# Sus scrofa Uncharacterized protein (PZP) [A0A287BN06]

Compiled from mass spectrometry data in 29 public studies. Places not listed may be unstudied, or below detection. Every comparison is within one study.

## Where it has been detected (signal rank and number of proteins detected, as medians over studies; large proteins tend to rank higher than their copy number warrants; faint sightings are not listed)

- blood plasma; no. 7 of 1000 (1 study)
- lung upper lobe; no. 62 of 2900 (1 study)
- breast; no. 57 of 2200 (1 study)
- blood serum; no. 23 of 320 (1 study)
- lung lower lobe; no. 130 of 3200 (1 study)
- small intestine submucosa; no. 95 of 1300 (1 study)
- lung; no. 210 of 6100 (1 study)
- cerebrospinal fluid; no. 75 of 740 (1 study)
- right atrium; no. 200 of 5200 (1 study)
- endometrium; no. 260 of 5100 (1 study)
- left ventricle; no. 270 of 5000 (1 study)
- ileal contents; no. 65 of 270 (1 study)
- left atrium; no. 300 of 5200 (1 study)
- heart; no. 210 of 2400 (1 study)
- right ventricle; no. 320 of 5000 (1 study)
- lung; no. 280 of 2800 (2 studies, 210 to 360)
- liver; no. 340 of 3700 (2 studies, 250 to 440)
- vocal fold; no. 300 of 1600 (1 study)
- cecum; no. 710 of 3500 (1 study)
- duodenum; no. 830 of 3500 (1 study)
- fermented sausage (Sus scrofa with Lactococcus lactis); no. 700 of 1900 (1 study)
- heart left ventricle; no. 820 of 2400 (2 studies, 490 to 1100)
- stomach pylorus; no. 1000 of 3000 (1 study)
- pancreas; no. 1500 of 6500 (2 studies)
- skeletal muscle; no. 1200 of 3000 (1 study)
- distal colon; no. 1200 of 3200 (1 study)
- jejunum (Sus scrofa domesticus with Porcine epidemic diarrhea virus); no. 800 of 1300 (1 study)
- oocytes; no. 960 of 1700 (1 study)
- proximal colon; no. 1500 of 3500 (1 study)
- ileum; no. 1500 of 3300 (1 study)
- stomach fundus; no. 1300 of 2400 (1 study)
- jejunum; no. 1600 of 3500 (1 study)
- artery; no. 1300 of 2100 (1 study)

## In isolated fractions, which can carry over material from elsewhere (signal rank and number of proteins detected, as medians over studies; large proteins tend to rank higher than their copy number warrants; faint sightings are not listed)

- blood serum, depleted of abundant proteins; no. 6 of 390 (1 study)
- blood plasma, depleted of abundant proteins; no. 17 of 620 (2 studies, 14 to 20)
- breast, decellularized extracellular matrix; no. 120 of 1300 (1 study)
- liver, microsomes; no. 250 of 1600 (1 study)
- liver, microsomes; no. 440 of 1800 (1 study)

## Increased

- PEDV infection vs uninfected control [jejunum of 7-day-old piglets]: 2.3-fold (n=7)

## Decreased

- abdominal sepsis with early APRV vs sham laparotomy [blood plasma of female Yorkshire pigs depleted of abundant proteins, 36 h into the experiment]: 1.7-fold (n=4)
- decellularized vs native tissue [decellularized extracellular matrix from pig vocal fold vs native vocal fold tissue of pig]: quantified only in Native vocal fold (n=6)